Proteome of uninfected mouse H2.35 liver epithelial cells [1-274 of 3019]

H2.35 is a mouse hepatocyte-derived epithelial line, transformed with a temperature-sensitive SV40 T antigen and grown at 35 °C. These cells were mock-infected and cultured for 24 hours in low-serum medium containing 0.5% DMSO, the vehicle used for antiviral drugs, before whole-cell analysis.

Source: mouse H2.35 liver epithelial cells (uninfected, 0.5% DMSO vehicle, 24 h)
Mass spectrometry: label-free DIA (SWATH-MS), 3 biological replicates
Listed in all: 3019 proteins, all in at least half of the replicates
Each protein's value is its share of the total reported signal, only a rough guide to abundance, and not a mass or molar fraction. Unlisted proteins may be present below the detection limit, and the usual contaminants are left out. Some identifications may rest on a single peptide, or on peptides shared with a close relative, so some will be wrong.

Histone H4 (H4c1) [P62806]: 17%; Keratin, type II cytoskeletal 8 (Krt8) [P11679]: 2.9%; AHNAK nucleoprotein (desmoyokin) (Ahnak) [E9Q616]: 2.9%; Galectin-1 (Lgals1) [P16045]: 2.5%; Histone H1.5 (H1-5) [P43276]: 1.9%; Keratin, type I cytoskeletal 18 (Krt18) [P05784]: 1.8%; Nucleolin (Ncl) [P09405]: 1.4%; Pyruvate kinase PKM (Pkm) [P52480]: 1.4%; Elongation factor 1-alpha 1 (Eef1a1) [P10126]: 1.4%; Elongation factor 2 (Eef2) [P58252]: 1.1%; Protein S100-A6 (S100a6) [P14069]: 1%; ATP synthase F(1) complex catalytic subunit beta, mitochondrial (Atp5f1b) [P56480]: 0.88%; Prelamin-A/C (Lmna) [P48678]: 0.84%; Histone H1.4 (H1-4) [P43274]: 0.83%; Peptidyl-prolyl cis-trans isomerase A (Ppia) [P17742]: 0.79%.
60 kDa heat shock protein, mitochondrial (Hspd1) [P63038]: 0.78%; Malate dehydrogenase, mitochondrial (Mdh2) [P08249]: 0.74%; Phosphoglycerate mutase 1 (Pgam1) [Q9DBJ1]: 0.73%; Heat shock protein HSP 90-beta (Hsp90ab1) [P11499]: 0.72%; Small ribosomal subunit protein eS1 (Rps3a) [P97351]: 0.72%; Myosin-9 (Myh9) [Q8VDD5]: 0.71%; Tubulin beta-5 chain (Tubb5) [P99024]: 0.67%; Histone H1.0 (H1-0) [P10922]: 0.66%; Macrophage migration inhibitory factor (Mif) [P34884]: 0.64%; Endoplasmic reticulum chaperone BiP (Hspa5) [P20029]: 0.61%; Superoxide dismutase [Cu-Zn] (Sod1) [P08228]: 0.56%; Large ribosomal subunit protein eL8 (Rpl7a) [P12970]: 0.55%; Large ribosomal subunit protein uL4 (Rpl4) [Q9D8E6]: 0.55%; Proliferating cell nuclear antigen (Pcna) [P17918]: 0.53%; Histone H1.3 (H1-3) [P43277]: 0.53%.
Triosephosphate isomerase (Tpi1) [P17751]: 0.52%; Vimentin (Vim) [P20152]: 0.51%; Heterogeneous nuclear ribonucleoprotein U (Hnrnpu) [Q8VEK3]: 0.51%; Protein disulfide-isomerase A3 (Pdia3) [P27773]: 0.5%; D-3-phosphoglycerate dehydrogenase (Phgdh) [Q61753]: 0.49%; Serine hydroxymethyltransferase, mitochondrial (Shmt2) [Q9CZN7]: 0.48%; Transgelin-2 (Tagln2) [Q9WVA4]: 0.48%; ADP/ATP translocase 2 (Slc25a5) [P51881]: 0.47%; Alanine--tRNA ligase, cytoplasmic (Aars1) [Q8BGQ7]: 0.45%; Histone H1.1 (H1-1) [P43275]: 0.44%; Small ribosomal subunit protein uS9 (Rps16) [P14131]: 0.42%; Large ribosomal subunit protein eL13 (Rpl13) [P47963]: 0.41%; Heterogeneous nuclear ribonucleoproteins A2/B1 (Hnrnpa2b1) [O88569]: 0.41%; Stress-70 protein, mitochondrial (Hspa9) [P38647]: 0.39%; Small ribosomal subunit protein eS4 (Rps4x) [P62702]: 0.39%.
Stress-induced-phosphoprotein 1 (Stip1) [Q60864]: 0.38%; Aspartate aminotransferase, mitochondrial (Got2) [P05202]: 0.37%; Prothymosin alpha (Ptma) [P26350]: 0.37%; Small ribosomal subunit protein eS7 (Rps7) [P62082]: 0.35%; Small ribosomal subunit protein uS3 (Rps3) [P62908]: 0.35%; Large ribosomal subunit protein uL11 (Rpl12) [P35979]: 0.34%; Large ribosomal subunit protein uL23 (Rpl23a) [P62751]: 0.32%; Transitional endoplasmic reticulum ATPase (Vcp) [Q01853]: 0.32%; Large ribosomal subunit protein eL6 (Rpl6) [P47911]: 0.31%; Histone H1.2 (H1-2) [P15864]: 0.3%; Elongation factor 1-gamma (Eef1g) [Q9D8N0]: 0.3%; Aconitate hydratase, mitochondrial (Aco2) [Q99KI0]: 0.28%; Phosphoglycerate kinase 1 (Pgk1) [P09411]: 0.27%; Cystatin-B (Cstb) [Q62426]: 0.27%; Protein disulfide-isomerase (P4hb) [P09103]: 0.26%.
Large ribosomal subunit protein uL15 (Rpl27a) [P14115]: 0.26%; ADP/ATP translocase 1 (Slc25a4) [P48962]: 0.26%; Large ribosomal subunit protein eL14 (Rpl14) [Q9CR57]: 0.26%; Small ribosomal subunit protein uS10 (Rps20) [P60867]: 0.25%; Small ribosomal subunit protein eS8 (Rps8) [P62242]: 0.25%; Leucine-rich repeat-containing protein 59 (Lrrc59) [Q922Q8]: 0.25%; Heat shock protein HSP 90-alpha (Hsp90aa1) [P07901]: 0.25%; Small ribosomal subunit protein eS6 (Rps6) [P62754]: 0.25%; Nuclear pore complex protein Nup85 (Nup85) [Q8R480]: 0.25%; Thioredoxin (Txn) [P10639]: 0.24%; Ubiquitin-like modifier-activating enzyme 1 (Uba1) [Q02053]: 0.24%; Citrate synthase, mitochondrial (Cs) [Q9CZU6]: 0.24%; Large ribosomal subunit protein uL2 (Rpl8) [P62918]: 0.24%; Rho GDP-dissociation inhibitor 1 (Arhgdia) [Q99PT1]: 0.23%; Small ribosomal subunit protein RACK1 (Rack1) [P68040]: 0.23%.
Large ribosomal subunit protein eL24 (Rpl24) [Q8BP67]: 0.23%; Large ribosomal subunit protein uL14 (Rpl23) [P62830]: 0.23%; Calreticulin (Calr) [P14211]: 0.23%; 10 kDa heat shock protein, mitochondrial (Hspe1) [Q64433]: 0.21%; UDP-N-acetylhexosamine pyrophosphorylase-like protein 1 (Uap1l1) [Q3TW96]: 0.21%; Heat shock cognate 71 kDa protein (Hspa8) [P63017]: 0.2%, found in 2 of 3; High mobility group protein B2 (Hmgb2) [P30681]: 0.2%; Poly(rC)-binding protein 1 (Pcbp1) [P60335]: 0.2%; Importin subunit beta-1 (Kpnb1) [P70168]: 0.19%; Chloride intracellular channel protein 1 (Clic1) [Q9Z1Q5]: 0.19%; T-complex protein 1 subunit alpha (Tcp1) [P11983]: 0.19%; Annexin A3 (Anxa3) [O35639]: 0.19%; Eukaryotic initiation factor 4A-I (Eif4a1) [P60843]: 0.19%; Isocitrate dehydrogenase [NADP], mitochondrial (Idh2) [P54071]: 0.19%; Annexin A5 (Anxa5) [P48036]: 0.18%.
Proliferation-associated protein 2G4 (Pa2g4) [P50580]: 0.18%; Protein S100-A11 (S100a11) [P50543]: 0.18%; Glucose-6-phosphate isomerase (Gpi) [P06745]: 0.18%; DNA replication licensing factor MCM3 (Mcm3) [P25206]: 0.17%; Keratin, type I cytoskeletal 19 (Krt19) [P19001]: 0.17%; Lamina-associated polypeptide 2, isoforms beta/delta/epsilon/gamma (Tmpo) [Q61029]: 0.17%; DNA replication licensing factor MCM5 (Mcm5) [P49718]: 0.17%; Large ribosomal subunit protein eL27 (Rpl27) [P61358]: 0.17%; Serine/arginine-rich splicing factor 3 (Srsf3) [P84104]: 0.17%; Small ribosomal subunit protein eS21 (Rps21) [Q9CQR2]: 0.17%; Ras GTPase-activating protein-binding protein 1 (G3bp1) [P97855]: 0.17%; Myosin light chain 6B (Myl6b) [Q8CI43]: 0.16%; Synaptic vesicle membrane protein VAT-1 homolog (Vat1) [Q62465]: 0.16%; Splicing factor, proline- and glutamine-rich (Sfpq) [Q8VIJ6]: 0.16%; Large ribosomal subunit protein P1 (Rplp1) [P47955]: 0.15%.
Small ribosomal subunit protein eS17 (Rps17) [P63276]: 0.15%; Large ribosomal subunit protein P2 (Rplp2) [P99027]: 0.15%; Adenosylhomocysteinase (Ahcy) [P50247]: 0.15%; Large ribosomal subunit protein eL33 (Rpl35a) [O55142]: 0.14%; Large ribosomal subunit protein uL18 (Rpl5) [P47962]: 0.14%; Sodium/potassium-transporting ATPase subunit alpha-1 (Atp1a1) [Q8VDN2]: 0.14%; AHNAK nucleoprotein 2 (Ahnak2) [A0A7N9VR94]: 0.13%; Pre-mRNA-processing factor 19 (Prpf19) [Q99KP6]: 0.13%; Filamin-B (Flnb) [Q80X90]: 0.13%; DNA replication licensing factor MCM7 (Mcm7) [Q61881]: 0.13%; Parathymosin (Ptms) [Q9D0J8]: 0.13%; Filamin-C (Flnc) [Q8VHX6]: 0.13%; All-trans-retinol dehydrogenase [NAD(+)] ADH7 (Adh7) [Q64437]: 0.13%; Cytochrome c oxidase subunit 4 isoform 1, mitochondrial (Cox4i1) [P19783]: 0.13%; Bifunctional purine biosynthesis protein ATIC (Atic) [Q9CWJ9]: 0.12%.
Ezrin (Ezr) [P26040]: 0.12%; WD repeat-containing protein 1 (Wdr1) [O88342]: 0.12%; DNA replication licensing factor MCM4 (Mcm4) [P49717]: 0.12%; Small ribosomal subunit protein uS11 (Rps14) [P62264]: 0.12%; Large ribosomal subunit protein eL28 (Rpl28) [P41105]: 0.12%; Nucleolar RNA helicase 2 (Ddx21) [Q9JIK5]: 0.12%; Ras GTPase-activating-like protein IQGAP1 (Iqgap1) [Q9JKF1]: 0.12%; DNA replication licensing factor MCM2 (Mcm2) [P97310]: 0.12%; Myb-binding protein 1A (Mybbp1a) [Q7TPV4]: 0.11%; Large ribosomal subunit protein uL5 (Rpl11) [Q9CXW4]: 0.11%; Transcription intermediary factor 1-beta (Trim28) [Q62318]: 0.11%; Large ribosomal subunit protein uL3 (Rpl3) [P27659]: 0.11%; Serine/arginine-rich splicing factor 2 (Srsf2) [Q62093]: 0.11%; Calnexin (Canx) [P35564]: 0.11%; Cytochrome c oxidase subunit 2 (Mtco2) [P00405]: 0.11%.
GTP-binding nuclear protein Ran (Ran) [P62827]: 0.11%; Electron transfer flavoprotein subunit alpha, mitochondrial (Etfa) [Q99LC5]: 0.11%; Serine/threonine-protein phosphatase 2A 65 kDa regulatory subunit A alpha isoform (Ppp2r1a) [Q76MZ3]: 0.11%; T-complex protein 1 subunit beta (Cct2) [P80314]: 0.1%; Transketolase (Tkt) [P40142]: 0.1%; Lon protease homolog, mitochondrial (Lonp1) [Q8CGK3]: 0.1%; Heterogeneous nuclear ribonucleoproteins C1/C2 (Hnrnpc) [Q9Z204]: 0.1%; Non-POU domain-containing octamer-binding protein (Nono) [Q99K48]: 0.1%; Copper transport protein ATOX1 (Atox1) [O08997]: 0.1%; 6-phosphogluconate dehydrogenase, decarboxylating (Pgd) [Q9DCD0]: 0.097%; T-complex protein 1 subunit epsilon (Cct5) [P80316]: 0.097%; Large ribosomal subunit protein uL30 (Rpl7) [P14148]: 0.097%; Glutamate dehydrogenase 1, mitochondrial (Glud1) [P26443]: 0.095%; Large ribosomal subunit protein uL29 (Rpl35) [Q6ZWV7]: 0.095%; Bifunctional phosphoribosylaminoimidazole carboxylase/phosphoribosylaminoimidazole succinocarboxamide synthetase (Paics) [Q9DCL9]: 0.094%.
Vinculin (Vcl) [Q64727]: 0.093%; Adenylosuccinate synthetase isozyme 2 (Adss2) [P46664]: 0.091%; 14-3-3 protein theta (Ywhaq) [P68254]: 0.091%; Ornithine aminotransferase, mitochondrial (Oat) [P29758]: 0.091%; Arginine--tRNA ligase, cytoplasmic (Rars1) [Q9D0I9]: 0.09%; Small nuclear ribonucleoprotein Sm D2 (Snrpd2) [P62317]: 0.089%; Bifunctional glutamate/proline--tRNA ligase (Eprs1) [Q8CGC7]: 0.089%; Cell division control protein 42 homolog (Cdc42) [P60766]: 0.089%; Lamin-B1 (Lmnb1) [P14733]: 0.088%; Large ribosomal subunit protein eL32 (Rpl32) [P62911]: 0.088%; Adenosine 5'-monophosphoramidase HINT1 (Hint1) [P70349]: 0.088%; 14-3-3 protein epsilon (Ywhae) [P62259]: 0.087%; Small ribosomal subunit protein eS26 (Rps26) [P62855]: 0.087%; Dihydropyrimidinase-related protein 2 (Dpysl2) [O08553]: 0.087%; Neutral alpha-glucosidase AB (Ganab) [Q8BHN3]: 0.086%.
Profilin-1 (Pfn1) [P62962]: 0.086%; ELAV-like protein 1 (Elavl1) [P70372]: 0.085%; Eukaryotic translation initiation factor 3 subunit A (Eif3a) [P23116]: 0.083%; Moesin (Msn) [P26041]: 0.083%; Translationally-controlled tumor protein (Tpt1) [P63028]: 0.082%; Gelsolin (Gsn) [P13020]: 0.082%; Actin-related protein 2 (Actr2) [P61161]: 0.082%; Ras-related protein Rab-7a (Rab7a) [P51150]: 0.082%; Tropomyosin alpha-4 chain (Tpm4) [Q6IRU2]: 0.08%; Large ribosomal subunit protein eL22 (Rpl22) [P67984]: 0.08%; Talin-1 (Tln1) [P26039]: 0.08%; Caveolae-associated protein 1 (Cavin1) [O54724]: 0.08%; Endoplasmin (Hsp90b1) [P08113]: 0.078%; Inositol-3-phosphate synthase 1 (Isyna1) [Q9JHU9]: 0.076%; Glycine--tRNA ligase (Gars1) [Q9CZD3]: 0.076%.
Staphylococcal nuclease domain-containing protein 1 (Snd1) [Q78PY7]: 0.075%; Perilipin-3 (Plin3) [Q9DBG5]: 0.075%; 26S proteasome regulatory subunit 10B (Psmc6) [P62334]: 0.075%; NHP2-like protein 1 (Snu13) [Q9D0T1]: 0.074%; Peptidyl-prolyl cis-trans isomerase FKBP4 (Fkbp4) [P30416]: 0.074%; Large ribosomal subunit protein eL38 (Rpl38) [Q9JJI8]: 0.074%; Dolichyl-diphosphooligosaccharide--protein glycosyltransferase subunit 1 (Rpn1) [Q91YQ5]: 0.074%; Splicing factor 3B subunit 2 (Sf3b2) [Q3UJB0]: 0.073%; Aspartate aminotransferase, cytoplasmic (Got1) [P05201]: 0.072%; Aspartate--tRNA ligase, cytoplasmic (Dars1) [Q922B2]: 0.072%; Prohibitin 1 (Phb1) [P67778]: 0.072%; Trifunctional enzyme subunit alpha, mitochondrial (Hadha) [Q8BMS1]: 0.07%; Small ribosomal subunit protein uS4 (Rps9) [Q6ZWN5]: 0.07%; Large ribosomal subunit protein eL36 (Rpl36) [P47964]: 0.07%; Nuclear migration protein nudC (Nudc) [O35685]: 0.07%.
Sideroflexin-1 (Sfxn1) [Q99JR1]: 0.069%; Threonine--tRNA ligase 1, cytoplasmic (Tars1) [Q9D0R2]: 0.069%; Destrin (Dstn) [Q9R0P5]: 0.069%; Cytochrome c, somatic (Cycs) [P62897]: 0.069%; Thioredoxin-dependent peroxide reductase, mitochondrial (Prdx3) [P20108]: 0.069%; Dynactin subunit 2 (Dctn2) [Q99KJ8]: 0.068%; Poly(U)-binding-splicing factor PUF60 (Puf60) [Q3UEB3]: 0.067%; Monofunctional C1-tetrahydrofolate synthase, mitochondrial (Mthfd1l) [Q3V3R1]: 0.066%; Protein Niban 2 (Niban2) [Q8R1F1]: 0.065%; Dihydrofolate reductase (Dhfr) [P00375]: 0.065%; Cytochrome b-c1 complex subunit 1, mitochondrial (Uqcrc1) [Q9CZ13]: 0.065%; Hepatoma-derived growth factor (Hdgf) [P51859]: 0.065%; Small ribosomal subunit protein uS2 (Rpsa) [P14206]: 0.065%; Caprin-1 (Caprin1) [Q60865]: 0.065%; Eukaryotic translation initiation factor 4B (Eif4b) [Q8BGD9]: 0.065%.
Pterin-4-alpha-carbinolamine dehydratase (Pcbd1) [P61458]: 0.063%; Hypoxanthine-guanine phosphoribosyltransferase (Hprt1) [P00493]: 0.062%; Programmed cell death 6-interacting protein (Pdcd6ip) [Q9WU78]: 0.062%; Polyadenylate-binding protein 1 (Pabpc1) [P29341]: 0.061%; 26S proteasome regulatory subunit 4 (Psmc1) [P62192]: 0.061%; Lysosome-associated membrane glycoprotein 2 (Lamp2) [P17047]: 0.061%; Small ribosomal subunit protein uS14 (Rps29) [P62274]: 0.061%; Small ribosomal subunit protein uS12 (Rps23) [P62267]: 0.061%; Adenylyltransferase and sulfurtransferase MOCS3 (Mocs3) [A2BDX3]: 0.061%; Eukaryotic translation initiation factor 2 subunit 1 (Eif2s1) [Q6ZWX6]: 0.061%; Cullin-associated NEDD8-dissociated protein 1 (Cand1) [Q6ZQ38]: 0.06%; Mitochondrial adenyl nucleotide antiporter SLC25A24 (Slc25a24) [Q8BMD8]: 0.06%; Unconventional myosin-Ic (Myo1c) [Q9WTI7]: 0.06%; Proteasome subunit beta type-6 (Psmb6) [Q60692]: 0.06%; Large ribosomal subunit protein eL39 (Rpl39) [P62892]: 0.06%.
UDP-glucose 6-dehydrogenase (Ugdh) [O70475]: 0.059%; EH domain-containing protein 1 (Ehd1) [Q9WVK4]: 0.059%; Sorcin (Sri) [Q6P069]: 0.058%; Integrin beta-1 (Itgb1) [P09055]: 0.058%; 14-3-3 protein gamma (Ywhag) [P61982]: 0.058%; Large ribosomal subunit protein bL12m (Mrpl12) [Q9DB15]: 0.058%; Ran-specific GTPase-activating protein (Ranbp1) [P34022]: 0.058%; Adenylate kinase 2, mitochondrial (Ak2) [Q9WTP6]: 0.058%; Serine-threonine kinase receptor-associated protein (Strap) [Q9Z1Z2]: 0.057%; rRNA 2'-O-methyltransferase fibrillarin (Fbl) [P35550]: 0.057%; 26S proteasome non-ATPase regulatory subunit 2 (Psmd2) [Q8VDM4]: 0.057%; THO complex subunit 4 (Alyref) [O08583]: 0.057%; Large ribosomal subunit protein uL10 (Rplp0) [P14869]: 0.056%; Reticulon-4 (Rtn4) [Q99P72]: 0.055%; Cysteine--tRNA ligase, cytoplasmic (Cars1) [Q9ER72]: 0.055%.
Cytochrome b-c1 complex subunit 2, mitochondrial (Uqcrc2) [Q9DB77]: 0.055%; Beta-catenin-like protein 1 (Ctnnbl1) [Q9CWL8]: 0.055%; Peptidyl-prolyl cis-trans isomerase D (Ppid) [Q9CR16]: 0.055%; Protein-glutamine gamma-glutamyltransferase 2 (Tgm2) [P21981]: 0.054%; ATP-dependent 6-phosphofructokinase, liver type (Pfkl) [P12382]: 0.053%; Eukaryotic translation initiation factor 3 subunit C (Eif3c) [Q8R1B4]: 0.053%; Importin-5 (Ipo5) [Q8BKC5]: 0.052%; Microtubule-associated protein RP/EB family member 1 (Mapre1) [Q61166]: 0.05%; KH domain-containing, RNA-binding, signal transduction-associated protein 1 (Khdrbs1) [Q60749]: 0.05%; Deoxyuridine 5'-triphosphate nucleotidohydrolase (Dut) [Q9CQ43]: 0.05%; ATP synthase F(1) complex subunit delta, mitochondrial (Atp5f1d) [Q9D3D9]: 0.05%; Eukaryotic translation initiation factor 3 subunit G (Eif3g) [Q9Z1D1]: 0.05%; NADH-ubiquinone oxidoreductase 75 kDa subunit, mitochondrial (Ndufs1) [Q91VD9]: 0.05%; Non-selective voltage-gated ion channel VDAC1 (Vdac1) [Q60932]: 0.05%; Dihydrolipoyllysine-residue acetyltransferase component of pyruvate dehydrogenase complex, mitochondrial (Dlat) [Q8BMF4]: 0.049%.
Glycylpeptide N-tetradecanoyltransferase 1 (Nmt1) [O70310]: 0.049%; Cytoplasmic dynein 1 heavy chain 1 (Dync1h1) [Q9JHU4]: 0.049%; Proteasome subunit beta type-4 (Psmb4) [P99026]: 0.049%; Lanosterol 14-alpha demethylase (Cyp51a1) [Q8K0C4]: 0.049%; Cytochrome c oxidase subunit 6C (Cox6c) [Q9CPQ1]: 0.048%; Splicing factor 3B subunit 3 (Sf3b3) [Q921M3]: 0.048%; Dolichyl-diphosphooligosaccharide--protein glycosyltransferase 48 kDa subunit (Ddost) [O54734]: 0.048%; Peptidyl-prolyl cis-trans isomerase FKBP1A (Fkbp1a) [P26883]: 0.048%; Peroxiredoxin-2 (Prdx2) [Q61171]: 0.048%; Membrane-associated progesterone receptor component 1 (Pgrmc1) [O55022]: 0.047%; Prohibitin-2 (Phb2) [O35129]: 0.047%; Eukaryotic translation initiation factor 3 subunit F (Eif3f) [Q9DCH4]: 0.047%; Glucose-6-phosphate 1-dehydrogenase X (G6pdx) [Q00612]: 0.047%; Glutathione S-transferase A4 (Gsta4) [P24472]: 0.047%; Actin-related protein 3 (Actr3) [Q99JY9]: 0.047%.
RNA-splicing ligase RtcB homolog (Rtcb) [Q99LF4]: 0.047%; Barrier-to-autointegration factor (Banf1) [O54962]: 0.047%; NAD(P)H-hydrate epimerase (Naxe) [Q8K4Z3]: 0.047%; Spectrin beta chain, non-erythrocytic 1 (Sptbn1) [Q62261]: 0.047%.

Histones, keratins 8 and 18, galectin-1, AHNAK and the core translation and glycolytic machinery lead the list. This profile fits proliferating cultured epithelial cells rather than mature liver, which would be dominated by secreted plasma proteins and metabolic enzymes.